## Bos taurus Trafficking protein particle complex subunit (TRAPPC3) [A0A3Q1MU14]

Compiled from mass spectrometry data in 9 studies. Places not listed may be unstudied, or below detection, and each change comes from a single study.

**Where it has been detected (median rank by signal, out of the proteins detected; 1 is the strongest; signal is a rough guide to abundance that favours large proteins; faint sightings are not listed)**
- submandibular gland; rank 1100 of 3100 (1 study)
- sperm; rank 960 of 1700 (3 studies, 720 to 1100)
- kidney; rank 1800 of 5200 (1 study)
- rumen epithelium; rank 2000 of 3000 (1 study)
- arcuate nucleus; rank 2500 of 4300 (1 study)
- testis; rank 3000 of 4400 (1 study)

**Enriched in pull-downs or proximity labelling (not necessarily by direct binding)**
- anti-alpha4s pull-down vs OX8 control antibody pull-down [immunoprecipitates from bovine testis]: 9.5× (n=4)